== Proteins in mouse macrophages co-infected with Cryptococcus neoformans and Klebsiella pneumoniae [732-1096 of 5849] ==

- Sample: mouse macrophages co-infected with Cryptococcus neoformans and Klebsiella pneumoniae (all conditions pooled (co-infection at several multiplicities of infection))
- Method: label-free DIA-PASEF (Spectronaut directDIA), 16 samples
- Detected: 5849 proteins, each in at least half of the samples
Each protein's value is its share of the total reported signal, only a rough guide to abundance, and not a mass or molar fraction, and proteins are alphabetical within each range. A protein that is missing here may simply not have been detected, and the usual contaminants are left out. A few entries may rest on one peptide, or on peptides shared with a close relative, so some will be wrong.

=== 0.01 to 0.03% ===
Acetyl-CoA acetyltransferase, cytosolic (Acat2) [Q8CAY6]; ATP-citrate synthase (Acly) [Q91V92]; Acyl-coenzyme A thioesterase 1 (Acot1) [O55137]; Acyl-coenzyme A thioesterase 13 (Acot13) [Q9CQR4]; Cytosolic acyl coenzyme A thioester hydrolase (Acot7) [Q91V12]; Low molecular weight phosphotyrosine protein phosphatase (Acp1) [Q9D358]; Lysosomal acid phosphatase (Acp2) [P24638]; Beta-centractin (Actr1b) [Q8R5C5]; Adenosine deaminase (Ada) [P03958]; Alkyldihydroxyacetonephosphate synthase, peroxisomal (Agps) [Q8C0I1]; Apoptosis-inducing factor 1, mitochondrial (Aifm1) [Q9Z0X1]; Aminoacyl tRNA synthase complex-interacting multifunctional protein 1 (Aimp1) [P31230]; AMP deaminase 2 (Ampd2) [Q9DBT5]; Acidic leucine-rich nuclear phosphoprotein 32 family member E (Anp32e) [P97822]; AP-1 complex subunit mu-1 (Ap1m1) [P35585]; AP-2 complex subunit alpha-1 (Ap2a1) [P17426]; AP-2 complex subunit mu (Ap2m1) [P84091]; ADP-ribosylation factor 4 (Arf4) [P61750]; Rho guanine nucleotide exchange factor 2 (Arhgef2) [Q60875].
Rho guanine nucleotide exchange factor 6 (Arhgef6) [Q8K4I3]; ADP-ribosylation factor-like protein 3 (Arl3) [Q9WUL7]; Beta-arrestin-1 (Arrb1) [Q8BWG8]; Arylsulfatase B (Arsb) [P50429]; Aspartyl/asparaginyl beta-hydroxylase (Asph) [Q8BSY0]; Argininosuccinate synthase (Ass1) [P16460]; Outer mitochondrial transmembrane helix translocase (Atad1) [Q9D5T0]; ATPase family AAA domain-containing protein 3A (Atad3a) [Q925I1]; Ubiquitin-like modifier-activating enzyme ATG7 (Atg7) [Q9D906]; Sodium/potassium-transporting ATPase subunit beta-3 (Atp1b3) [P97370]; ATP synthase F(1) complex subunit delta, mitochondrial (Atp5f1d) [Q9D3D9]; V-type proton ATPase 116 kDa subunit a 1 (Atp6v0a1) [Q9Z1G4]; V-type proton ATPase subunit B, kidney isoform (Atp6v1b1) [Q91YH6]; V-type proton ATPase subunit C 1 (Atp6v1c1) [Q9Z1G3]; V-type proton ATPase subunit F (Atp6v1f) [Q9D1K2]; Beta-2-microglobulin (B2m) [P01887]; BAG family molecular chaperone regulator 2 (Bag2) [Q91YN9]; Apoptosis regulator BAX (Bax) [Q07813]; Bromodomain adjacent to zinc finger domain protein 1A (Baz1a) [O88379].
Branched-chain-amino-acid aminotransferase, cytosolic (Bcat1) [P24288]; BH3-interacting domain death agonist (Bid) [P70444]; Myc box-dependent-interacting protein 1 (Bin1) [O08539]; 3'(2'),5'-bisphosphate nucleotidase 1 (Bpnt1) [Q9Z0S1]; Transcription factor BTF3 (Btf3) [Q64152]; eIF5-mimic protein 2 (Bzw1) [Q9CQC6]; Complement component 1 Q subcomponent-binding protein, mitochondrial (C1qbp) [O35658]; Calcium/calmodulin-dependent protein kinase type 1 (Camk1) [Q91YS8]; Catalase (Cat) [P24270]; Platelet glycoprotein 4 (Cd36) [Q08857]; Cell division cycle 5-like protein (Cdc5l) [Q6A068]; Cyclin-dependent kinase 1 (Cdk1) [P11440]; CCAAT/enhancer-binding protein beta (Cebpb) [P28033]; CUGBP Elav-like family member 1 (Celf1) [P28659]; Craniofacial development protein 1 (Cfdp1) [O88271]; Coiled-coil-helix-coiled-coil-helix domain-containing protein 2 (Chchd2) [Q9D1L0]; Chromodomain-helicase-DNA-binding protein 4 (Chd4) [Q6PDQ2]; Cytoskeleton-associated protein 4 (Ckap4) [Q8BMK4]; Clathrin light chain A (Clta) [O08585].
Clustered mitochondria protein homolog (Cluh) [Q5SW19]; Heat shock protein, putative (CNB03790) [Q5KLW7] from Cryptococcus neoformans; Ribosomal protein S20, putative (CNC01410) [Q5KKY5] from Cryptococcus neoformans; Voltage-dependent ion-selective channel, putative (CNC05830) [Q5KJP2] from Cryptococcus neoformans; Long-chain-fatty-acid--CoA ligase, putative (CNE01100) [Q5KH65] from Cryptococcus neoformans; Arp2/3 complex 34 kDa subunit (CNE04410) [Q5KG94] from Cryptococcus neoformans; Pyruvate carboxylase (CNF00650) [Q5KFT2] from Cryptococcus neoformans; Transcription initiation factor tfiid 90 kDa subunit (Tafii-90), putative (CNH00940) [Q5KCG6] from Cryptococcus neoformans; 26S proteasome regulatory subunit 6A (CNM01550) [Q5K7R3] from Cryptococcus neoformans; Procollagen galactosyltransferase 1 (Colgalt1) [Q8K297]; Coatomer subunit beta (Copb1) [Q9JIF7]; Copine-3 (Cpne3) [Q8BT60]; Cleavage and polyadenylation specificity factor subunit 6 (Cpsf6) [Q6NVF9]; Ciliary rootlet coiled-coil protein 2 (Crocc2) [F6XLV1]; Tyrosine-protein kinase CSK (Csk) [P41241]; Casein kinase II subunit beta (Csnk2b) [P67871]; Cleavage stimulation factor subunit 2 (Cstf2) [Q8BIQ5]; Catenin delta-1 (Ctnnd1) [P30999]; CTP synthase 1 (Ctps1) [P70698].
Lysosomal protective protein (Ctsa) [P16675]; Dipeptidyl peptidase 1 (Ctsc) [P97821]; Protein CutA (Cuta) [Q9CQ89]; C-X-C motif chemokine 2 (Cxcl2) [P10889]; Cytochrome b5 type B (Cyb5b) [Q9CQX2]; Cytoplasmic FMR1-interacting protein 1 (Cyfip1) [Q7TMB8]; Lanosterol 14-alpha demethylase (Cyp51a1) [Q8K0C4]; CYFIP-related Rac1 interactor B (Cyrib) [Q921M7]; ATP-dependent RNA helicase DDX19A (Ddx19a) [Q61655]; ATP-dependent RNA helicase DDX42 (Ddx42) [Q810A7]; Probable ATP-dependent RNA helicase DDX47 (Ddx47) [Q9CWX9]; Density-regulated protein (Denr) [Q9CQJ6]; Exosome complex exonuclease RRP44 (Dis3) [Q9CSH3]; Dihydrolipoyllysine-residue acetyltransferase component of pyruvate dehydrogenase complex, mitochondrial (Dlat) [Q8BMF4]; Dihydrolipoyl dehydrogenase, mitochondrial (Dld) [O08749]; Dynamin-2 (Dnm2) [P39054]; Aspartyl aminopeptidase (Dnpep) [Q9Z2W0]; Dedicator of cytokinesis protein 2 (Dock2) [Q8C3J5]; Developmentally-regulated GTP-binding protein 1 (Drg1) [P32233].
Developmentally-regulated GTP-binding protein 2 (Drg2) [Q9QXB9]; Thymidylate kinase (Dtymk) [P97930]; Cytoplasmic dynein 1 light intermediate chain 1 (Dync1li1) [Q8R1Q8]; Probable rRNA-processing protein EBP2 (Ebna1bp2) [Q9D903]; Enoyl-CoA hydratase, mitochondrial (Echs1) [Q8BH95]; Proteasome adapter and scaffold protein ECM29 (Ecpas) [Q6PDI5]; Eukaryotic translation initiation factor 1A (Eif1a) [Q60872]; Eukaryotic translation initiation factor 1b (Eif1b) [Q9CXU9]; Eukaryotic translation initiation factor 2A (Eif2a) [Q8BJW6]; Eukaryotic translation initiation factor 3 subunit D (Eif3d) [O70194]; Eukaryotic translation initiation factor 3 subunit H (Eif3h) [Q91WK2]; Eukaryotic translation initiation factor 3 subunit M (Eif3m) [Q99JX4]; Eukaryotic translation initiation factor 4B (Eif4b) [Q8BGD9]; Eukaryotic translation initiation factor 4E (Eif4e) [P63073]; Eukaryotic translation initiation factor 4 gamma 2 (Eif4g2) [Q62448]; Eukaryotic translation initiation factor 5 (Eif5) [P59325]; Eukaryotic translation initiation factor 5B (Eif5b) [Q05D44]; Engulfment and cell motility protein 1 (Elmo1) [Q8BPU7]; Elongin-C (Eloc) [P83940].
Ribosomal RNA small subunit methyltransferase NEP1 (Emg1) [O35130]; ERO1-like protein alpha (Ero1a) [Q8R180]; Exosome complex component RRP45 (Exosc9) [Q9JHI7]; Acyl-CoA (8-3)-desaturase (Fads1) [Q920L1]; Fatty acyl-CoA reductase 1 (Far1) [Q922J9]; Phenylalanine--tRNA ligase alpha subunit (Farsa) [Q8C0C7]; Filamin-B (Flnb) [Q80X90]; pre-rRNA 2'-O-ribose RNA methyltransferase FTSJ3 (Ftsj3) [Q9DBE9]; Retrovirus-related Env polyprotein from Fv-4 locus (Fv4) [P11370]; RNA-binding protein FXR2 (Fxr2) [Q9WVR4]; GTPase-activating protein and VPS9 domain-containing protein 1 (Gapvd1) [Q6PAR5]; Stalled ribosome sensor GCN1 (Gcn1) [E9PVA8]; Elongation factor G, mitochondrial (Gfm1) [Q8K0D5]; GDP-L-fucose synthase (Gfus) [P23591]; Guanine nucleotide-binding protein G(s) subunit alpha isoforms short (Gnas) [P63094]; Guanine nucleotide-binding protein-like 3 (Gnl3) [Q8CI11]; N-acetylglucosamine-6-sulfatase (Gns) [Q8BFR4]; Glyceraldehyde-3-phosphate dehydrogenase (GPD) [P0CN74] from Cryptococcus neoformans; Glycerol-3-phosphate dehydrogenase, mitochondrial (Gpd2) [Q64521].
Transmembrane glycoprotein NMB (Gpnmb) [Q99P91]; Eukaryotic peptide chain release factor GTP-binding subunit ERF3A (Gspt1) [Q8R050]; Histone H1.2 (H1-2) [P15864]; H-2 class I histocompatibility antigen, D-D alpha chain (H2-D1) [P01900]; Hydroxyacyl-coenzyme A dehydrogenase, mitochondrial (Hadh) [Q61425]; Histidine ammonia-lyase (Hal) [P35492]; Histone acetyltransferase type B catalytic subunit (Hat1) [Q8BY71]; Host cell factor 1 (Hcfc1) [Q61191]; Beta-hexosaminidase subunit beta (Hexb) [P20060]; Hexokinase-3 (Hk3) [Q3TRM8]; Signal peptide peptidase (Hm13) [Q9D8V0]; High mobility group protein HMG-I/HMG-Y (Hmga1) [P17095]; High mobility group protein B2 (Hmgb2) [P30681]; Hydroxymethylglutaryl-CoA synthase, cytoplasmic (Hmgcs1) [Q8JZK9]; Heterogeneous nuclear ribonucleoprotein D-like (Hnrnpdl) [Q9Z130]; Heterogeneous nuclear ribonucleoprotein L-like (Hnrnpll) [Q921F4]; Heterochromatin protein 1-binding protein 3 (Hp1bp3) [Q3TEA8]; Heat shock 70 kDa protein 4L (Hspa4l) [P48722]; Hypoxia up-regulated protein 1 (Hyou1) [Q9JKR6].
Isocitrate dehydrogenase [NAD] subunit gamma 1, mitochondrial (Idh3g) [P70404]; Inositol monophosphatase 2 (Impa2) [Q91UZ5]; Phosphatidylinositol 3,4,5-trisphosphate 5-phosphatase 1 (Inpp5d) [Q9ES52]; Integrin beta-1 (Itgb1) [P09055]; Integrin beta-2 (Itgb2) [P11835]; Kinesin-1 heavy chain (Kif5b) [Q61768]; Importin subunit alpha-1 (Kpna2) [P52293]; Endoribonuclease LACTB2 (Lactb2) [Q99KR3]; Cytosol aminopeptidase (Lap3) [Q9CPY7]; La-related protein 4 (Larp4) [Q8BWW4]; Vesicular integral-membrane protein VIP36 (Lman2) [Q9DBH5]; Leucyl-cystinyl aminopeptidase (Lnpep) [Q8C129]; Lon protease homolog, mitochondrial (Lonp1) [Q8CGK3]; Prolow-density lipoprotein receptor-related protein 1 (Lrp1) [Q91ZX7]; Leucine-rich repeat-containing protein 40 (Lrrc40) [Q9CRC8]; U6 snRNA-associated Sm-like protein LSm3 (Lsm3) [P62311]; Lymphocyte-specific protein 1 (Lsp1) [P19973]; Leukotriene A-4 hydrolase (Lta4h) [P24527]; Acyl-protein thioesterase 1 (Lypla1) [P97823].
Lysozyme C-2 (Lyz2) [P08905]; Mesencephalic astrocyte-derived neurotrophic factor (Manf) [Q9CXI5]; Amine oxidase [flavin-containing] A (Maoa) [Q64133]; Microtubule-associated protein 4 (Map4) [P27546]; Mitogen-activated protein kinase 1 (Mapk1) [P63085]; Mitogen-activated protein kinase 3 (Mapk3) [Q63844]; Methionine adenosyltransferase 2 subunit beta (Mat2b) [Q99LB6]; NAD-dependent malic enzyme, mitochondrial (Me2) [Q99KE1]; Proliferation marker protein Ki-67 (Mki67) [E9PVX6]; Methylmalonyl-CoA mutase, mitochondrial (Mmut) [P16332]; Mannosyl-oligosaccharide glucosidase (Mogs) [Q80UM7]; Macrophage-expressed gene 1 protein (Mpeg1) [A1L314]; Small ribosomal subunit protein mS22 (Mrps22) [Q9CXW2]; Small ribosomal subunit protein mS23 (Mrps23) [Q8VE22]; Small ribosomal subunit protein mS33 (Mrps33) [Q9D2R8]; Mitochondrial carrier homolog 2 (Mtch2) [Q791V5]; Cytochrome c oxidase subunit 2 (Mtco2) [P00405]; Exosome RNA helicase MTR4 (Mtrex) [Q9CZU3]; Major vault protein (Mvp) [Q9EQK5].
Unconventional myosin-Ie (Myo1e) [E9Q634]; Neutrophil cytosol factor 1 (Ncf1) [Q09014]; Neutrophil cytosol factor 4 (Ncf4) [P97369]; Nck-associated protein 1-like (Nckap1l) [Q8K1X4]; Nicastrin (Ncstn) [P57716]; NADH dehydrogenase [ubiquinone] 1 alpha subcomplex subunit 10, mitochondrial (Ndufa10) [Q99LC3]; NADH dehydrogenase [ubiquinone] 1 alpha subcomplex subunit 2 (Ndufa2) [Q9CQ75]; NADH dehydrogenase [ubiquinone] iron-sulfur protein 3, mitochondrial (Ndufs3) [Q9DCT2]; Protein Niban 2 (Niban2) [Q8R1F1]; MKI67 FHA domain-interacting nucleolar phosphoprotein (Nifk) [Q91VE6]; 60S ribosome subunit biogenesis protein NIP7 homolog (Nip7) [Q9CXK8]; Neurolysin, mitochondrial (Nln) [Q91YP2]; NAD(P) transhydrogenase, mitochondrial (Nnt) [Q61941]; Non-POU domain-containing octamer-binding protein (Nono) [Q99K48]; Puromycin-sensitive aminopeptidase (Npepps) [Q11011]; Nucleophosmin (Npm1) [Q61937]; Nardilysin (Nrdc) [Q8BHG1]; Ribosome biogenesis protein NSA2 homolog (Nsa2) [Q9CR47]; Cleavage and polyadenylation specificity factor subunit 5 (Nudt21) [Q9CQF3].
Nuclear mitotic apparatus protein 1 (Numa1) [E9Q7G0]; Nuclear pore complex protein Nup88 (Nup88) [Q8CEC0]; Nuclear pore complex protein Nup93 (Nup93) [Q8BJ71]; Nuclear valosin-containing protein-like (Nvl) [Q9DBY8]; 2-oxoglutarate dehydrogenase complex component E1 (Ogdh) [Q60597]; UDP-N-acetylglucosamine--peptide N-acetylglucosaminyltransferase 110 kDa subunit (Ogt) [Q8CGY8]; Oxysterol-binding protein-related protein 8 (Osbpl8) [B9EJ86]; Osteoclast-stimulating factor 1 (Ostf1) [Q62422]; Ubiquitin thioesterase OTUB1 (Otub1) [Q7TQI3]; Prolyl 4-hydroxylase subunit alpha-1 (P4ha1) [Q60715]; Polyadenylate-binding protein 2 (Pabpn1) [Q8CCS6]; Platelet-activating factor acetylhydrolase IB subunit alpha2 (Pafah1b2) [Q61206]; Protein PBDC1 (Pbdc1) [Q9D0B6]; PEST proteolytic signal-containing nuclear protein (Pcnp) [Q6P8I4]; Protein RRP5 homolog (Pdcd11) [Q6NS46]; Phosducin-like protein 2 (Pdcl2) [Q78Y63]; Pyruvate dehydrogenase E1 component subunit beta, mitochondrial (Pdhb) [Q9D051]; Pyridoxal-dependent decarboxylase domain-containing protein 1 (Pdxdc1) [Q99K01]; Pescadillo homolog (Pes1) [Q9EQ61].
ATP-dependent 6-phosphofructokinase, liver type (Pfkl) [P12382]; Glycerol-3-phosphate phosphatase (Pgp) [Q8CHP8]; 14 kDa phosphohistidine phosphatase (Phpt1) [Q9DAK9]; Phosphatidylinositol transfer protein beta isoform (Pitpnb) [P53811]; Presequence protease, mitochondrial (Pitrm1) [Q8K411]; Cytosolic phospholipase A2 (Pla2g4a) [P47713]; 1-phosphatidylinositol 4,5-bisphosphate phosphodiesterase gamma-2 (Plcg2) [Q8CIH5]; Plastin-3 (Pls3) [Q99K51]; Phosphomannomutase 2 (Pmm2) [Q9Z2M7]; Mitochondrial-processing peptidase subunit alpha (Pmpca) [Q9DC61]; Mitochondrial-processing peptidase subunit beta (Pmpcb) [Q9CXT8]; Polymerase delta-interacting protein 2 (Poldip2) [Q91VA6]; DNA polymerase epsilon subunit 3 (Pole3) [Q9JKP7]; Amidophosphoribosyltransferase (Ppat) [Q8CIH9]; Protein phosphatase 1A (Ppm1a) [P49443]; Serine/threonine-protein phosphatase PP1-beta catalytic subunit (Ppp1cb) [P62141]; Serine/threonine-protein phosphatase 2A 55 kDa regulatory subunit B alpha isoform (Ppp2r2a) [Q6P1F6]; Protein kinase C delta type (Prkcd) [P28867]; Protein arginine N-methyltransferase 5 (Prmt5) [Q8CIG8].
U4/U6 small nuclear ribonucleoprotein Prp3 (Prpf3) [Q922U1]; U4/U6 small nuclear ribonucleoprotein Prp31 (Prpf31) [Q8CCF0]; Pre-mRNA-processing factor 6 (Prpf6) [Q91YR7]; Protein PRRC2C (Prrc2c) [Q3TLH4]; PC4 and SFRS1-interacting protein (Psip1) [Q99JF8]; Proteasome subunit alpha type-1 (Psma1) [Q9R1P4]; Proteasome subunit alpha type-2 (Psma2) [P49722]; Proteasome subunit beta type-10 (Psmb10) [O35955]; Proteasome subunit beta type-7 (Psmb7) [P70195]; Proteasome subunit beta type-8 (Psmb8) [P28063]; 26S proteasome non-ATPase regulatory subunit 9 (Psmd9) [Q9CR00]; Proteasome activator complex subunit 3 (Psme3) [P61290]; Proteasome assembly chaperone 2 (Psmg2) [Q9EST4]; Phosphoserine phosphatase (Psph) [Q99LS3]; Polypyrimidine tract-binding protein 3 (Ptbp3) [Q8BHD7]; Parathymosin (Ptms) [Q9D0J8]; Pseudouridylate synthase 7 homolog (Pus7) [Q91VU7]; Glycogen phosphorylase, brain form (Pygb) [Q8CI94]; Glutamine--tRNA ligase (Qars1) [Q8BML9].
Dihydropteridine reductase (Qdpr) [Q8BVI4]; KH domain-containing RNA-binding protein QKI (Qki) [Q9QYS9]; Ras-related protein Rab-14 (Rab14) [Q91V41]; Ras-related protein Rab-1B (Rab1b) [Q9D1G1]; Ras-related protein Rab-22A (Rab22a) [P35285]; Ras-related protein Rab-6A (Rab6a) [P35279]; E3 SUMO-protein ligase RanBP2 (Ranbp2) [Q9ERU9]; Splicing factor 45 (Rbm17) [Q8JZX4]; Probable RNA-binding protein 19 (Rbm19) [Q8R3C6]; RNA-binding protein 39 (Rbm39) [Q8VH51]; RNA-binding protein 8A (Rbm8a) [Q9CWZ3]; Retinol-binding protein 3 (Rbp3) [P49194]; Replication factor C subunit 3 (Rfc3) [Q8R323]; Replication factor C subunit 4 (Rfc4) [Q99J62]; mRNA cap guanine-N(7) methyltransferase (Rnmt) [Q9D0L8]; Ribosome production factor 2 homolog (Rpf2) [Q9JJ80]; Large ribosomal subunit protein eL19 (Rpl19) [P84099]; Large ribosomal subunit protein eL28 (Rpl28) [P41105]; Small ribosomal subunit protein eS17 (Rps17) [P63276].
Small ribosomal subunit protein eS26 (Rps26) [P62855]; Small ribosomal subunit protein eS28 (Rps28) [P62858]; Ribosomal protein S6 kinase alpha-3 (Rps6ka3) [P18654]; Ribonucleoside-diphosphate reductase large subunit (Rrm1) [P07742]; RRP12-like protein (Rrp12) [Q6P5B0]; RRP15-like protein (Rrp15) [Q9CYX7]; Ribosome biogenesis regulatory protein homolog (Rrs1) [Q9CYH6]; RWD domain-containing protein 1 (Rwdd1) [Q9CQK7]; Protein S100-A10 (S100a10) [P08207]; Deoxynucleoside triphosphate triphosphohydrolase SAMHD1 (Samhd1) [Q60710]; Sorting and assembly machinery component 50 homolog (Samm50) [Q8BGH2]; Ribosome maturation protein SBDS (Sbds) [P70122]; Sterol carrier protein 2 (Scp2) [P32020]; Protein SEC13 homolog (Sec13) [Q9D1M0]; Protein transport protein Sec23B (Sec23b) [Q9D662]; Protein transport protein Sec31A (Sec31a) [Q3UPL0]; Methanethiol oxidase (Selenbp1) [P17563]; Septin-8 (Septin8) [Q8CHH9]; Splicing factor 1 (Sf1) [Q64213].
Sideroflexin-1 (Sfxn1) [Q99JR1]; Sphingosine-1-phosphate lyase 1 (Sgpl1) [Q8R0X7]; Small glutamine-rich tetratricopeptide repeat-containing protein alpha (Sgta) [Q8BJU0]; SH3 and PX domain-containing protein 2B (Sh3pxd2b) [A2AAY5]; Neutral amino acid transporter B(0) (Slc1a5) [P51912]; Electrogenic aspartate/glutamate antiporter SLC25A13, mitochondrial (Slc25a13) [Q9QXX4]; STE20-like serine/threonine-protein kinase (Slk) [O54988]; SWI/SNF-related matrix-associated actin-dependent regulator of chromatin subfamily A member 5 (Smarca5) [Q91ZW3]; SWI/SNF complex subunit SMARCC1 (Smarcc1) [P97496]; Structural maintenance of chromosomes protein 1A (Smc1a) [Q9CU62]; Structural maintenance of chromosomes protein 4 (Smc4) [Q8CG47]; U1 small nuclear ribonucleoprotein A (Snrpa) [Q62189]; Small nuclear ribonucleoprotein E (Snrpe) [P62305]; SNW domain-containing protein 1 (Snw1) [Q9CSN1]; Sorting nexin-3 (Snx3) [O70492]; 28S rRNA (uridine-N(3))-methyltransferase (Spout1) [Q3UHX9]; Sepiapterin reductase (Spr) [Q64105]; Sorcin (Sri) [Q6P069]; Serrate RNA effector molecule homolog (Srrt) [Q99MR6].
Serine/arginine-rich splicing factor 9 (Srsf9) [Q9D0B0]; Translocon-associated protein subunit delta (Ssr4) [Q62186]; Syntaxin-7 (Stx7) [O70439]; Succinate--CoA ligase [ADP-forming] subunit beta, mitochondrial (Sucla2) [Q9Z2I9]; Succinate--CoA ligase [GDP-forming] subunit beta, mitochondrial (Suclg2) [Q9Z2I8]; Transcription elongation factor SPT5 (Supt5h) [O55201]; Tubulin-specific chaperone A (Tbca) [P48428]; Transcription elongation regulator 1 (Tcerg1) [Q8CGF7]; Nucleolysin TIAR (Tial1) [P70318]; Transmembrane 9 superfamily member 3 (Tm9sf3) [Q9ET30]; Calcium load-activated calcium channel (Tmco1) [Q921L3]; Transmembrane emp24 domain-containing protein 10 (Tmed10) [Q9D1D4]; Transmembrane emp24 domain-containing protein 9 (Tmed9) [Q99KF1]; Tropomodulin-3 (Tmod3) [Q9JHJ0]; Transportin-2 (Tnpo2) [Q99LG2]; DNA topoisomerase 1 (Top1) [Q04750]; DNA topoisomerase 2-alpha (Top2a) [Q01320]; DNA topoisomerase 2-beta (Top2b) [Q64511]; Tumor protein D52 (Tpd52) [Q62393].
Tumor protein D54 (Tpd52l2) [Q9CYZ2]; Translationally-controlled tumor protein (Tpt1) [P63028]; tRNA (uracil-5-)-methyltransferase homolog A (Trmt2a) [Q8BNV1]; Thioredoxin domain-containing protein 12 (Txndc12) [Q9CQU0]; Thioredoxin reductase 1, cytoplasmic (Txnrd1) [Q9JMH6]; Ubiquitin-associated protein 2-like (Ubap2l) [Q80X50]; Ubiquitin-conjugating enzyme E2 K (Ube2k) [P61087]; Ubiquitin-conjugating enzyme E2 L3 (Ube2l3) [P68037]; Nucleolar transcription factor 1 (Ubtf) [P25976]; UDP-glucuronosyltransferase 1A7 (Ugt1a7) [Q6ZQM8]; Cytochrome b-c1 complex subunit 7 (Uqcrb) [Q9D855]; Cytochrome b-c1 complex subunit Rieske, mitochondrial (Uqcrfs1) [Q9CR68]; General vesicular transport factor p115 (Uso1) [Q9Z1Z0]; Ubiquitin carboxyl-terminal hydrolase 15 (Usp15) [Q8R5H1]; U3 small nucleolar RNA-associated protein 18 homolog (Utp18) [Q5SSI6]; Vesicle-associated membrane protein-associated protein B (Vapb) [Q9QY76]; Prefoldin subunit 3 (Vbp1) [P61759]; Vacuolar ATPase assembly protein VMA22 (Vma22) [Q8VE99]; Intermembrane lipid transfer protein VPS13C (Vps13c) [Q8BX70].
WD repeat-containing protein 26 (Wdr26) [Q8C6G8]; WD repeat-containing protein 43 (Wdr43) [Q6ZQL4]; 5'-3' exoribonuclease 2 (Xrn2) [Q9DBR1]; Zinc finger protein 706 (Znf706) [Q9D115].